Prkar2a, cAMP-dependent protein kinase type II-alpha regulatory subunit, Mus musculus (entries 1 to 215 of 430)

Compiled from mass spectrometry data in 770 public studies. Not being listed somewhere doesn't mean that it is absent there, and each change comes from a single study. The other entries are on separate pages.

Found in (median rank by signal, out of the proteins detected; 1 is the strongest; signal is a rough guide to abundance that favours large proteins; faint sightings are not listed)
- sperm	no. 140 of 4200 (3 studies, 100 to 150)
- plantaris muscle	no. 67 of 300 (1 study)
- rectus femoris muscle	no. 210 of 2700 (1 study)
- kidney glomerulus	no. 460 of 8800 (1 study)
- neural retina	no. 450 of 6200 (2 studies, 330 to 570)
- muscle	no. 340 of 3500 (3 studies, 300 to 350)
- large intestine	no. 510 of 7300 (1 study)
- triceps brachii muscle	no. 270 of 2000 (1 study)
- extensor digitorum longus muscle	no. 380 of 3400 (2 studies, 320 to 440)
- frontal cortex	no. 450 of 4200 (3 studies, 320 to 790)
- thalamus	no. 530 of 5200 (2 studies, 460 to 600)
- skeletal muscle	no. 420 of 3200 (17 studies, middle half 330 to 620)
- ventral tegmental area	no. 430 of 3200 (1 study)
- lung	no. 540 of 5000 (22 studies, middle half 340 to 770)
- left ventricle	no. 530 of 4700 (6 studies, 520 to 1100)
- gonadal adipose tissue	no. 620 of 6400 (1 study)
- orthotopic ovarian tumor	no. 240 of 930 (1 study)
- glomeruli	no. 780 of 9700 (1 study)
- retina	no. 440 of 3100 (15 studies, middle half 360 to 570)
- nucleus pulposus	no. 550 of 4300 (1 study)
- muscle-tendon junction	no. 500 of 3400 (1 study)
- rod photoreceptors	no. 280 of 1100 (1 study)
- hypothalamus	no. 540 of 3900 (9 studies, middle half 510 to 610)
- right ventricle	no. 600 of 4800 (4 studies, 560 to 1200)
- gastrocnemius muscle	no. 420 of 2300 (6 studies, 240 to 540)
- soleus muscle	no. 520 of 3500 (8 studies, middle half 350 to 660)
- diaphragm	no. 700 of 6100 (1 study)
- distal colon	no. 700 of 6000 (1 study)
- flexor digitorum brevis muscle	no. 370 of 1700 (1 study)
- dentate gyrus	no. 640 of 4700 (1 study)
- cultured hippocampal neurons	no. 620 of 4400 (1 study)
- thoracic aorta	no. 870 of 7900 (1 study)
- proximal colon	no. 760 of 5900 (1 study)
- olfactory bulb	no. 600 of 3600 (3 studies, 370 to 900)
- colon (Mus musculus with Citrobacter rodentium)	no. 690 of 4700 (1 study)
- embryo head	no. 870 of 7400 (1 study)
- prefrontal cortex	no. 770 of 5600 (4 studies, 440 to 1100)
- cone photoreceptors	no. 350 of 1100 (1 study)
- medial prefrontal cortex	no. 520 of 2400 (1 study)
- quadriceps muscle	no. 590 of 3100 (3 studies, 380 to 920)
- lung adenocarcinoma cells	no. 780 of 5500 (1 study)
- brainstem	no. 740 of 5000 (2 studies, 660 to 820)
- cardiomyocytes	no. 670 of 3900 (2 studies, 520 to 820)
- tibialis anterior muscle	no. 470 of 1900 (4 studies, 260 to 690)
- hippocampus	no. 700 of 4200 (45 studies, middle half 560 to 960)
- stomach	no. 940 of 7700 (3 studies, 630 to 1200)
- forebrain	no. 740 of 4700 (2 studies, 610 to 870)
- mixed forebrain culture	no. 630 of 3300 (1 study)
- primary neurons	no. 1100 of 9200 (1 study)
- brain	no. 740 of 4400 (42 studies, middle half 600 to 950)
- mini-oocytes	no. 880 of 6000 (1 study)
- glomerulus	no. 740 of 4200 (5 studies, 650 to 2000)
- right atrium	no. 850 of 5500 (2 studies, 780 to 920)
- astrocytes	no. 960 of 6800 (2 studies, 880 to 1000)
- left atrium	no. 850 of 5300 (2 studies, 790 to 900)
- glomerular endothelial cells	no. 750 of 4000 (1 study)
- heart infarct border zone	no. 640 of 2900 (1 study)
- medial forebrain bundle	no. 460 of 1500 (1 study)
- cerebral cortex	no. 810 of 4400 (16 studies, middle half 740 to 900)
- submandibular gland	no. 760 of 3900 (1 study)
- Y1 cells	no. 720 of 3400 (1 study)
- cortical neurons (Mus musculus with West Nile virus)	no. 880 of 4800 (1 study)
- tendon	no. 760 of 3600 (1 study)
- circle of Willis	no. 810 of 4000 (1 study)
- lung tumor	no. 900 of 5000 (2 studies, 750 to 1100)
- liver endothelial cells	no. 820 of 4100 (1 study)
- striatum	no. 880 of 4700 (11 studies, middle half 630 to 990)
- Paneth cells	no. 870 of 4600 (1 study)
- liver sinusoidal endothelial cells	no. 1000 of 6500 (1 study)
- Purkinje cells	no. 660 of 2600 (1 study)
- Paneth cells (Mus musculus with Salmonella enterica)	no. 880 of 4600 (1 study)
- lung fibroblasts	no. 1100 of 7100 (1 study)
- small intestine epithelium	no. 860 of 4200 (2 studies, 730 to 980)
- ventral mesencephalon	no. 510 of 1500 (1 study)
- midbrain	no. 940 of 5100 (1 study)
- mesangial cells	no. 780 of 3500 (1 study)
- testis	no. 990 of 5500 (8 studies, middle half 740 to 2400)
- KPK cells	no. 820 of 3700 (1 study)
- cortex	no. 690 of 2500 (5 studies, 230 to 1000)
- heart left ventricle	no. 690 of 2500 (6 studies, 540 to 850)
- sublingual gland	no. 860 of 3900 (1 study)
- MH22a cells	no. 1100 of 6300 (1 study)
- gastric epithelial cells	no. 930 of 4400 (1 study)
- heart	no. 830 of 3400 (34 studies, middle half 540 to 950)
- motor cortex	no. 650 of 2100 (1 study)
- cecum	no. 930 of 4200 (1 study)
- skeletal muscle fibers	no. 590 of 1700 (2 studies, 510 to 660)
- pancreas	no. 1200 of 7000 (3 studies, 550 to 1500)
- kidney tubules	no. 1100 of 6100 (2 studies, 1000 to 1200)
- brain endothelial cells	no. 820 of 3100 (7 studies, 390 to 1100)
- Pfa1 cells	no. 950 of 4100 (1 study)
- nucleus accumbens	no. 610 of 1700 (4 studies, 480 to 830)
- lung endothelial cells	no. 450 of 900 (1 study)
- embryonic cerebral cortex	no. 1200 of 6200 (2 studies, 820 to 1500)
- pericytes	no. 1100 of 5000 (1 study)
- podocytes	no. 1100 of 5500 (2 studies, 440 to 1800)
- kidney medullary cells	no. 1000 of 4200 (1 study)
- suprachiasmatic nucleus	no. 600 of 1500 (1 study)
- spinal cord neural stem cells	no. 1100 of 5400 (1 study)
- visceral adipose tissue	no. 1200 of 6300 (2 studies, 500 to 2000)
- colon	no. 920 of 3300 (12 studies, middle half 790 to 1200)
- corpus callosum	no. 1100 of 5100 (2 studies, 860 to 1400)
- skin	no. 1200 of 5400 (2 studies, 870 to 1500)
- calvarial osteoblasts	no. 1100 of 4800 (1 study)
- caudate putamen	no. 620 of 1500 (1 study)
- pancreatic cancer organoids	no. 1200 of 5100 (1 study)
- intestine	no. 1300 of 6000 (4 studies, 900 to 1500)
- E0771 cells	no. 1300 of 6000 (1 study)
- somites	no. 1400 of 7500 (1 study)
- intestinal epithelial cells	no. 1400 of 7300 (1 study)
- tenocytes	no. 1300 of 6200 (1 study)
- intestinal organoids	no. 1100 of 4600 (3 studies, 1100 to 2000)
- aortic root	no. 830 of 2400 (1 study)
- lens fiber cells	no. 810 of 2400 (1 study)
- small cell lung cancer cells	no. 1300 of 5700 (1 study)
- KP-1 cells	no. 1000 of 3600 (1 study)
- anterior presomitic mesoderm	no. 1500 of 7500 (1 study)
- cortical neurons	no. 1200 of 5200 (8 studies, middle half 1100 to 1400)
- kidney	no. 1200 of 4600 (27 studies, middle half 980 to 1400)
- hippocampal CA pyramidal cell layer	no. 1100 of 3800 (1 study)
- iKras PDAC cells	no. 1200 of 5100 (1 study)
- CGR8 cells	no. 1400 of 6000 (1 study)
- ML-1 cells	no. 1500 of 7000 (1 study)
- cortical astrocytes	no. 1400 of 6500 (1 study)
- dorsal root ganglion	no. 1600 of 7900 (3 studies, 1200 to 1800)
- fibroblasts	no. 1400 of 6400 (2 studies, 1300 to 1500)
- bone marrow-derived dendritic cells	no. 1000 of 3200 (1 study)
- Pfa1 embryonic fibroblasts	no. 790 of 1900 (1 study)
- BV-2 cells	no. 1400 of 6000 (5 studies, 1300 to 1700)
- neuroblastoma tumor	no. 1600 of 8200 (2 studies, 1200 to 2100)
- microglia	no. 1400 of 6000 (9 studies, middle half 1200 to 1500)
- cornea	no. 610 of 1100 (1 study)
- hepatocytes	no. 1200 of 3900 (5 studies, 700 to 1900)
- colon epithelium (Mus musculus with Citrobacter rodentium)	no. 1500 of 6300 (1 study)
- sciatic nerve	no. 1400 of 5500 (4 studies, 870 to 2100)
- liver	no. 1300 of 4800 (89 studies, middle half 960 to 1600)
- ileum	no. 740 of 1600 (3 studies, 730 to 820)
- neural stem cells	no. 1200 of 4000 (3 studies, 670 to 2400)
- posterior presomitic mesoderm	no. 1600 of 7400 (1 study)
- subcutaneous adipose tissue	no. 1500 of 6200 (2 studies, 900 to 2100)
- cerebellum	no. 1200 of 3600 (11 studies, middle half 1100 to 1300)
- LLC cells	no. 1400 of 5500 (1 study)
- cortical thymic epithelial cells	no. 1100 of 2900 (1 study)
- MIN6 cells	no. 1500 of 5600 (2 studies, 1300 to 1700)
- MutuDC cells	no. 1600 of 6400 (1 study)
- oocytes	no. 1200 of 3600 (5 studies, 660 to 2000)
- prostate	no. 1100 of 3100 (2 studies, 1100 to 1200)
- spinal cord	no. 1200 of 3300 (5 studies, 740 to 1200)
- spinal cord macrophages	no. 1900 of 8400 (1 study)
- saliva	no. 1100 of 2700 (1 study)
- colon epithelial cells	no. 1400 of 4700 (5 studies, 720 to 2300)
- IMG microglial cells	no. 1800 of 7700 (2 studies, 1600 to 2000)
- blastocyst	no. 1400 of 4400 (3 studies, 1200 to 3600)
- epididymal white adipose tissue	no. 1400 of 4600 (4 studies, 580 to 2900)
- adipose tissue	no. 1700 of 6500 (1 study)
- brown adipose tissue	no. 1400 of 4300 (7 studies, 370 to 2500)
- back skin	no. 1300 of 3600 (1 study)
- neocortex	no. 1600 of 5100 (1 study)
- LM3 cells	no. 1600 of 5800 (1 study)
- jejunum	no. 1500 of 4500 (4 studies, 650 to 1900)
- embryonic fibroblasts	no. 1500 of 4800 (24 studies, middle half 1400 to 1800)
- N9 microglia	no. 1700 of 6300 (1 study)
- muscle stem cells	no. 1700 of 5900 (2 studies, 1400 to 2000)
- small mesenteric artery	no. 740 of 1100 (1 study)
- colon secretory progenitor cells	no. 760 of 1100 (1 study)
- full-grown oocytes	no. 1300 of 3200 (2 studies, 1200 to 1300)
- cultured microglia	no. 1900 of 7000 (1 study)
- hippocampal neurons	no. 2000 of 8000 (1 study)
- primary hepatocytes	no. 1600 of 4900 (2 studies)
- mIMCD-3 cells	no. 1600 of 5100 (2 studies, 1400 to 1900)
- immortalized macrophages	no. 1600 of 4900 (1 study)
- dentate gyrus granule cell layer	no. 1400 of 3700 (1 study)
- cortico-hippocampal neurons	no. 1400 of 3800 (1 study)
- ovary	no. 2000 of 6900 (2 studies, 1800 to 2100)
- C2C12 myoblasts	no. 980 of 1700 (1 study)
- cerebral microvessels	no. 1100 of 2300 (1 study)
- paw skin	no. 2000 of 6900 (2 studies)
- colon crypt stem cells	no. 960 of 1600 (1 study)
- NCU10K cells	no. 1400 of 3600 (1 study)
- neural progenitor cells	no. 1600 of 4600 (2 studies, 1400 to 1800)
- colon enterocytes	no. 940 of 1500 (1 study)
- peritoneal mast cells	no. 1700 of 4700 (1 study)
- cortical cultures (Mus musculus with Human alphaherpesvirus 1)	no. 1600 of 4100 (1 study)
- aortic arch	no. 1100 of 1900 (2 studies, 660 to 1500)
- hematopoietic progenitor cells	no. 2000 of 6600 (1 study)
- forepaw	no. 1400 of 3500 (1 study)
- CT26 cells	no. 1100 of 2100 (1 study)
- gastruloids	no. 1800 of 5000 (1 study)
- pancreatic cancer cells	no. 2100 of 7100 (1 study)
- NIH-3T3 cells	no. 1700 of 4900 (7 studies, 1400 to 3100)
- cortical projection neurons	no. 950 of 1400 (1 study)
- small intestine	no. 2000 of 6000 (2 studies, 1200 to 2800)
- colonic mucus	no. 990 of 1500 (1 study)
- cortical cultures	no. 1700 of 4200 (1 study)
- colon absorptive progenitor cells	no. 1000 of 1600 (1 study)
- hippocampal slice culture	no. 1100 of 1800 (1 study)
- B16 cells	no. 1900 of 5600 (1 study)
- intestinal crypts	no. 1600 of 3800 (2 studies, 720 to 2500)
- type II pneumocytes	no. 1000 of 1600 (1 study)
- spleen	no. 2200 of 7000 (10 studies, middle half 1700 to 2800)
- hepatoma cells	no. 2400 of 8600 (1 study)
- CLU177 cells	no. 1700 of 4100 (1 study)
- aorta	no. 1600 of 3600 (5 studies, 630 to 2100)
- pancreatic islets	no. 2200 of 7200 (4 studies, 1400 to 2900)
- pancreatic epithelial cells	no. 1900 of 5400 (1 study)
- NSC-34 cells	no. 2100 of 6300 (1 study)
- round spermatids	no. 2000 of 5200 (1 study)
- bone marrow-derived macrophages	no. 2000 of 5600 (10 studies, middle half 1900 to 2400)
- macrophages	no. 2000 of 5500 (2 studies, 1300 to 2700)
- subcutaneous white adipose tissue	no. 2100 of 5900 (2 studies, 690 to 3500)
- alveolar type 2 cells	no. 1700 of 3700 (1 study)
- oocytes and preimplantation embryos	no. 1400 of 2600 (1 study)
- gonadal white adipocytes	no. 2400 of 7600 (1 study)
- cortical GFP-negative cells	no. 1800 of 3900 (2 studies, 1500 to 2000)
- spleen T cells	no. 1600 of 3300 (1 study)